# N,N-Dimethylaniline

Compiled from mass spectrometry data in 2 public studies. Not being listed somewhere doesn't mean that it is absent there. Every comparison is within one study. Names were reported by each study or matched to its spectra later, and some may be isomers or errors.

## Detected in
- clear cell renal cell carcinoma (Homo sapiens)	1 study
- kidney (Homo sapiens)	1 study
- cerebral cortex (Mus musculus)	1 study